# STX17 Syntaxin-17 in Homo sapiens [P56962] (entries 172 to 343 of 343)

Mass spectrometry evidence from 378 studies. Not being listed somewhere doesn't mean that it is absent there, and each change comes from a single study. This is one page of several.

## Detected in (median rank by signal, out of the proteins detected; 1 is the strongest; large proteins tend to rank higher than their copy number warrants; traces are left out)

• ovarian tumor [#4600 of 8100 (2 studies, 4100 to 5000)]
• KM12L4a cells [#3800 of 5600 (1 study)]
• renal proximal tubular epithelial cells (Homo sapiens with BK polyomavirus) [#4400 of 7500 (1 study)]
• SW1463 cells [#4700 of 8600 (1 study)]
• osteoblasts [#4300 of 7100 (1 study)]
• SNU-C5 cells [#4500 of 8000 (1 study)]
• hTERT RPE-1 cells [#4500 of 7800 (2 studies, 4000 to 4900)]
• A375 cells [#4600 of 8000 (2 studies, 4400 to 4700)]
• A549 cells (Homo sapiens with Simian adenovirus Y25 with Severe acute respiratory syndrome coronavirus 2) [#4100 of 6400 (1 study)]
• HaCaT cells [#4700 of 8400 (3 studies, 2700 to 5500)]
• A549 cells (Homo sapiens with Human adenovirus C serotype 5) [#3800 of 5600 (1 study)]
• peripheral blood leukemia cells [#3800 of 5500 (1 study)]
• 2-cell embryo [#4000 of 6100 (1 study)]
• NALM-6 cells [#4600 of 8100 (1 study)]
• astrocytes [#3800 of 5600 (1 study)]
• Huh7 cells (Homo sapiens with Severe acute respiratory syndrome coronavirus 2) [#4500 of 7600 (1 study)]
• UT-7 cells [#3900 of 5900 (1 study)]
• A549-ACE2 cells (Homo sapiens with Severe acute respiratory syndrome-related coronavirus) [#3900 of 5700 (1 study)]
• K562 cells [#4500 of 7600 (8 studies, middle half 3800 to 4700)]
• HEK293T cells [#4500 of 7500 (12 studies, middle half 3600 to 5100)]
• pericytes [#4200 of 6500 (1 study)]
• hESC-derived organoids [#4400 of 7200 (1 study)]
• kidney tubular epithelial cells [#5000 of 9200 (1 study)]
• 293T cells [#4600 of 7600 (1 study)]
• BT-20 cells [#4800 of 8100 (1 study)]
• 293T cells (Homo sapiens with Severe acute respiratory syndrome coronavirus 2) [#4600 of 7600 (1 study)]
• SNU-C5 cells (Homo sapiens with Escherichia coli) [#5100 of 9100 (1 study)]
• giant cell tumor of bone cells [#4500 of 7000 (1 study)]
• T-REx-293 cells [#5000 of 8900 (1 study)]
• HPAC cells [#4200 of 6100 (1 study)]
• articular chondrocytes [#4500 of 7200 (1 study)]
• cerebral cortex [#4200 of 6100 (2 studies, 3700 to 4600)]
• Kasumi-1 cells [#4100 of 5900 (1 study)]
• U937 cells [#4600 of 7300 (1 study)]
• OECM-1 cells [#4400 of 6700 (1 study)]
• head and neck squamous cell carcinoma tumor [#5200 of 9200 (1 study)]
• liver [#4500 of 7000 (3 studies, 3100 to 4600)]
• SKOV3-IP1 cells [#4300 of 6300 (1 study)]
• osteosarcoma cells [#4500 of 7100 (1 study)]
• Ewing sarcoma cells [#4600 of 7300 (1 study)]
• gastric cancer cell lines [#4700 of 7500 (1 study)]
• KG-1 cells [#4200 of 6000 (1 study)]
• GSC456 glioblastoma stem cells [#4600 of 7000 (1 study)]
• Ishikawa cells [#4500 of 6800 (1 study)]
• SaOS-2 cells [#4600 of 7000 (1 study)]
• NCI-H1975 cells [#4900 of 7900 (1 study)]
• U2OS cells [#4800 of 7800 (6 studies, 2600 to 5800)]
• OVCAR-3 cells [#5100 of 8700 (2 studies, 5000 to 5300)]
• enteroids [#4400 of 6300 (1 study)]
• medulloblastoma [#4800 of 7700 (2 studies, 4600 to 5100)]
• iPSC-derived cardiac cells [#4600 of 6800 (1 study)]
• Huh7 cells (Homo sapiens with SARS coronavirus) [#4400 of 6500 (1 study)]
• microglia [#4700 of 7200 (1 study)]
• liver metastasis [#4700 of 7000 (1 study)]
• foreskin fibroblasts [#4700 of 7200 (1 study)]
• hippocampal graft (Homo sapiens with Mus musculus) [#4900 of 7600 (1 study)]
• HCT116 cells [#5100 of 8300 (7 studies, 3500 to 6100)]
• MCF10A cells [#4800 of 7300 (4 studies, 3300 to 5200)]
• cultured cancer cells [#5200 of 8300 (1 study)]
• medulloblastoma tumor [#5200 of 8300 (1 study)]
• iPSC-derived retinal pigment epithelium [#5000 of 7600 (1 study)]
• TT cells [#5100 of 8100 (1 study)]
• A549-hACE2 cells [#4700 of 6700 (1 study)]
• OV81.2 cells [#4900 of 7200 (1 study)]
• THP-1 macrophages (Homo sapiens with Vaccinia virus) [#4900 of 7200 (1 study)]
• embryoid bodies [#4900 of 7200 (1 study)]
• SK-MEL-28 cells [#6000 of 11000 (1 study)]
• bone marrow mesenchymal stem cells [#4900 of 7100 (1 study)]
• MV4-11 cells [#5000 of 7400 (3 studies, 3400 to 5800)]
• trophectoderm-like cells [#5400 of 8600 (1 study)]
• SK-N-BE(2) cells [#5100 of 7600 (1 study)]
• Calu-3 cells [#5100 of 7400 (1 study)]
• HMy2.C1R cells [#5200 of 7700 (1 study)]
• lymphoma cell lines [#5700 of 9100 (1 study)]
• BLM cells [#5200 of 7700 (1 study)]
• HT-1080 cells [#5500 of 8200 (1 study)]
• KCNR cells [#5700 of 8700 (1 study)]
• COR-L24 cells [#5700 of 8500 (1 study)]
• MEL202 R625G-DEG cells [#5500 of 7900 (1 study)]
• aortic endothelial cells [#5900 of 8600 (1 study)]
• liver endothelial cells [#5900 of 8400 (1 study)]
• JJN-3 cells [#5900 of 8400 (1 study)]
• 1321N1 cells [#7200 of 11000 (1 study)]

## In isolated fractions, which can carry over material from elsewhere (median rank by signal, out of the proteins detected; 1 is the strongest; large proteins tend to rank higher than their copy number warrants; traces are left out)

• lung, extracellular vesicles [#440 of 1800 (1 study)]

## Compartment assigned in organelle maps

• endoplasmic reticulum [HEK293 cells, THP-1 cells]
• plasma membrane (UniProt gives endoplasmic reticulum and smooth endoplasmic reticulum membrane) [SGBS adipocytes]

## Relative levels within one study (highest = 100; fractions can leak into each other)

• MCF7 cells 100, HCC1187 cells 83, HCC1937 cells 76, HCC1954 cells 75, down to HCC1569 cells 48
• SUM185PE cells 100, HCC1937 cells 75, MDA-MB-468 cells 52, MDA-MB-231 cells 45, down to MDA-MB-453 cells 33
• RKO cells 100, HT-29 cells 53, induced pluripotent stem cells 27
• KYSE-270 cells 100, SU.86.86 cells 83, TT cells 44, COR-L24 cells 40
• SNU-387 cells 100, HuH-6 cells 54, SNU-182 cells 50, PLC/PRF/5 cells 44, down to HLF cells 17
• MCF7 cells 100, Jurkat cells 94, K562 cells 87, A431 cells 63, down to SK-MEL-147 cells 31
• SNU-387 cells 100, Huh-6 cells 56, PH5CM-LTb1 cells 53, SNU-182 cells 51, down to HLF cells 17
• KURAMOCHI cells 100, JHOC-5 cells 93, A2780 cells 89, CaOV3 cells 88, down to OVSAHO cells 49
• fractions of HEK293T cells: REEP5-positive ER membrane vesicles 100, microsomes 22, whole 13

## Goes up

• human A549 cells; PR8 virus with NS1 F103/M106 infection vs mock: quantified only in FM G184 (n=6)
• human A549 lung epithelial cells carrying an ISG15-promoter Renilla reporter (AIR cells); IFN-beta deltaS13 10x vs mock: 1.5× (n=3)
• primary B cells isolated from human peripheral blood and cultured; EBV infection (4 days) vs uninfected: 1.6× (n=3)
• primary B cells isolated from human peripheral blood and cultured; EBV infection (7 days) vs uninfected: 1.8× (n=3)
• primary B cells isolated from human peripheral blood and cultured; EBV infection (14 days) vs uninfected: 2× (n=3)
• primary B cells isolated from human peripheral blood and cultured; EBV infection (28 days) vs uninfected: 1.9× (n=3)
• 10-week cortical organoids differentiated from human induced pluripotent stem cells vs human induced pluripotent stem cells (UCLiOO017-A-1 line); cortical organoids (IDMA medium) vs undifferentiated iPSCs: 1.7× (n=3)
• cultured human cells (FamC set); Torin plus ATR inhibitor vs Torin alone: 1.4× (n=4)
• cultured human cells; FBL knockdown vs scrambled control, 96 h: 1.8× (n=3)
• normal human dermal fibroblasts cultured in vitro; conversion into adipocyte-like cells vs non-converted fibroblasts: 3.5× (n=6)
• embryoid bodies differentiated from human HS980 embryonic stem cells vs human HS980 embryonic stem cells; embryoid body differentiation vs undifferentiated stem cells: 1.4× (n=3)
• human HEK293T cells; MG132 vs DMSO in complete medium: 1.8× (n=4)
• human HEK293T cells; MLN4924 vs DMSO in complete medium: 2.4× (n=4)
• human HFF-1 foreskin fibroblasts; HCMV infection (48 h) vs mock, in ZAP knockout cells: 2.6× (n=4)
• human HMC3 microglial cells; Torin2 (24 h) vs DMSO: 1.8× (n=3)
• induced hepatocytes differentiated from human iPSCs in culture vs human induced pluripotent stem cells; induced hepatocytes vs iPSCs, both control: 2× (n=5)
• H9 human embryonic stem cells differentiating into induced neurons by NGN2 induction; day 2 vs day 0 of neuronal differentiation: 1.5× (n=2)
• H9 human embryonic stem cells differentiating into induced neurons by NGN2 induction; day 4 vs day 0 of neuronal differentiation: 1.6× (n=2)
• H9 human embryonic stem cells differentiating into induced neurons by NGN2 induction; day 6 vs day 0 of neuronal differentiation: 1.5× (n=2)
• H9 human embryonic stem cells differentiating into induced neurons by NGN2 induction; day 12 vs day 0 of neuronal differentiation: 1.4× (n=2)
• human Ff-I01 iPSCs differentiated into hepatocyte-like cells in 2D culture; day 4 of differentiation vs day 0 iPSCs: 1.5× (n=2)
• human Ff-I01 iPSCs differentiated into hepatocyte-like cells in 2D culture; day 7 of differentiation vs day 0 iPSCs: 2.9× (n=3)
• human Ff-I01 iPSCs differentiated into hepatocyte-like cells in 2D culture; day 9 of differentiation vs day 0 iPSCs: 2.7× (n=3)
• human Ff-I01 iPSCs differentiated into hepatocyte-like cells in 2D culture; day 11 of differentiation vs day 0 iPSCs: 3× (n=3); this study has 3 more such comparisons
• human JeKo-1 mantle cell lymphoma cells with CRISPR activation; CTL019 CAR-T cells (3 days) vs no CAR-T cells, non-targeting control: 1.5× (n=3)
• lysosomes isolated by Lyso-IP from human K562 CRISPRi cells (total lysosomal extract); ATP6V1E1 knockdown vs non-targeting control: 2.2× (n=3)
• immortalized human KM155C25 skeletal muscle satellite cells; differentiation day 2 (48 h) vs proliferating myoblasts (day -1): 1.3× (n=3)
• immortalized human KM155C25 skeletal muscle satellite cells; differentiation day 3 (72 h) vs proliferating myoblasts (day -1): 1.5× (n=3)
• immortalized human KM155C25 skeletal muscle satellite cells; differentiation day 4 (96 h) vs proliferating myoblasts (day -1): 1.4× (n=3)
• human MCF7 breast cancer cells; tamoxifen-resistant (TAMR) vs parental, both serum-starved and unstimulated: 1.6× (n=3)
• human MCF7 breast cancer cells; tamoxifen-resistant (TAMR) cells with 4-hydroxytamoxifen vs parental cells in normal medium: 1.6× (n=3)
• human MD55A3 melanoma cells; IFNγ (250 U/ml, 48 h) vs untreated: 7.5× (n=2)
• human PaTu-8902 pancreatic cancer cells; 5 uM brequinar (7 days) vs DMSO: 1.3× (n=3)
• human RC-K8 lymphoma cell clones; ZNF217 knockout vs wild type: 1.4× (n=4)
• human ReNcell neural stem cells differentiated into neurons; day 8 vs day 0 of neuronal induction, 2D culture: 1.5× (n=2)
• human SH-SY5Y neuroblastoma cells; retinoic acid in 10% FBS for 6 days vs undifferentiated: 1.9× (n=3)
• human pluripotent stem cells differentiating into cerebral organoids; 8 days vs 0 min of differentiation: 1.3× (n=4)
• human THP-1 cells; Semliki Forest virus infection vs mock: 2.3× (n=4)

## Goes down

• human 22Rv1 prostate cancer cells vs human RWPE-1 benign prostate epithelial cells; 22Rv1 prostate cancer cells vs benign RWPE-1 cells, both in MEM: 1.9× (n=3)
• human A549 cells; NS1 G184R vs NS1 G184 virus (dsRNA-binding mutant, F103/M106 background): quantified only in dsRBD mutant FM G184 (n=6)
• human HCC827 lung adenocarcinoma cells; gefitinib-resistant HCC827/GR vs parental HCC827: 1.9× (n=3)
• day-12 induced neurons derived from human H9 embryonic stem cells; ATG12 knockout vs wild type: 1.3× (n=4)
• human H9 embryonic stem cell-derived induced neurons at day 20 of differentiation; ATG12 knockout vs wild type: 1.4× (n=4)
• human KOLF2.1J iPSCs differentiated into neurons in culture; day 10 of neuronal differentiation vs undifferentiated iPSCs: 1.5× (n=5)
• human JeKo-1 mantle cell lymphoma cells with CRISPR activation; RNF19B activation vs non-targeting control, both after CTL019 CAR-T cells: 1.6× (n=3)
• human K029A melanoma cells; chronic BRAF-inhibitor resistant vs parental, both DMSO-treated: 1.9× (n=3)
• immune cell-depleted cell pellets (tumor, hepatocyte and stromal cells) from liver tissue of patients with hepatocellular carcinoma; hepatocellular carcinoma tumor vs adjacent non-tumorous liver: 2.1× (n=29)
• human MDA-MB-231 triple-negative breast cancer cells; radioresistant vs parental (radiosensitive): 1.6× (n=3)
• human NCI-H2030 lung cancer cells; CDS2 knockout vs control sgRNA: 1.9× (n=4)
• human OMM2.5 uveal melanoma cells expressing Cas9 with a doxycycline-inducible CDS2 sgRNA; doxycycline-induced CDS2 knockout vs DMSO vehicle: 1.5× (n=3)
• human PC3 prostate cancer cells vs human RWPE-1 benign prostate epithelial cells; PC3 prostate cancer cells vs benign RWPE-1 cells, both in MEM: 1.7× (n=3)
• human U-2 OS osteosarcoma cells; CPSF6 knockdown vs non-silencing control, both at 39 °C: quantified only in control 39 °C (n=4)

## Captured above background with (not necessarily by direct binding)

• anti-p62 immunoprecipitates from human A549 cells vs IgG control immunoprecipitates from human A549 cells; p62 pull-down vs IgG control, untreated cells: quantified only in p62 IP untreated (n=4)
• GFP-nanobody pull-downs from human endothelial cells expressing mEGFP-tagged proteins; mEGFP-STXBP5 VAMP-like domain pull-down vs mEGFP alone: quantified only in VLD pull-down (n=3)
• anti-FLAG pull-downs from human HaCaT keratinocytes expressing FLAG-tagged dengue virus envelope protein; wild-type envelope pull-down vs control pull-down: 3.6× (n=3)
• anti-FLAG pull-downs from human HaCaT keratinocytes expressing FLAG-tagged dengue virus envelope protein; E273T envelope pull-down vs control pull-down: 6.9× (n=3)
• Strep-Tactin pull-downs from human HEK293 cells with doxycycline-induced tagged protein expression; SLC12A6 pull-down vs GFP-SH control pull-down: 5.8× (n=2)
• Strep-Tactin pull-downs from human HEK293 Jump-In cells expressing Strep-HA tagged bait; SLC6A8 wild-type pull-down vs GFP alone: 17× (n=2)
• anti-FLAG pull-downs from mitochondria of human HEK293T cells; TOMM22-FLAG pull-down vs empty vector pull-down, both after tBu-PhoX crosslinking: quantified only in TOMM22-FLAG crosslinked (n=5)
• anti-FLAG pull-downs from human Huh7 cells expressing FLAG-tagged dengue virus envelope protein; wild-type envelope pull-down vs control pull-down: 7.5× (n=3)
• anti-FLAG pull-downs from human Huh7 cells expressing FLAG-tagged dengue virus envelope protein; E273T envelope pull-down vs control pull-down: 9× (n=3)
• streptavidin pull-downs with biotinylated monobodies from human K562 cell lysate; D-DAM21 pull-down vs L-DAM21 pull-down: 2.6× (n=3)
• streptavidin pull-downs from human cells with doxycycline-induced NRAS Q61R expression after 14 days of senescence induction; 673A-Ald probe pull-down vs DMSO no-probe control: quantified only in 673A-Ald probe (n=4)
• streptavidin pull-downs from VPS37A knockout human U-2 OS cells expressing FLAG-APEX2, starved for 90 min; APEX2-LC3B pull-down vs APEX2 alone: quantified only in APEX2-LC3B (n=3)

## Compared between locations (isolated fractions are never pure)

• archival FFPE triple-negative breast cancer tissue, laser-microdissected cellular neighborhoods; immune-enriched vs tumor-enriched cellular neighborhood: 1.6× lower (n=4)
• Homo sapiens CD4+ T cells; membrane/organelle fraction vs cytosol, resting cells: 3.5× higher (n=3)
• Homo sapiens; HCT116 vs HCT15 cells, both with BSA vehicle: 1.6× lower (n=6)
• Homo sapiens; HT-29 cells vs iPSCs: 2× higher (n=3)
• Homo sapiens; KURAMOCHI vs OVSAHO cells: 1.8× higher (n=6)
• Homo sapiens; liver sinusoidal endothelial cells vs hepatocytes: 7.5× lower (n=3)
• Homo sapiens; PC3 vs 22RV1 cells, both vehicle controls in full medium: 2.4× higher (n=2)
• Homo sapiens; RKO cells vs iPSCs: 3.7× higher (n=3)

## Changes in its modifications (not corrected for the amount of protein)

• K299 acetylation (P56962): human HAP1 cells; HDAC3 knockout with catalytically inactive HDAC3 vs wild type: 1.4× higher (n=3)
• S289 phosphorylation (P56962): human 59M ovarian cancer cells; CT45 siRNA vs control siRNA, untreated: 2.5× lower (n=4)
• S289 phosphorylation (P56962): human NCI-H358 lung cancer cells; MRTX1257 (24 h) vs DMSO: 1.3× higher (n=4)
• S289 phosphorylation (P56962): human ML-1 cells; 10% serum (10 min) vs untreated: 3.4× lower (n=4)
• S289 phosphorylation (P56962): human RC-K8 lymphoma cell clones; ZNF217 knockout vs wild type: 2.1× higher (n=4)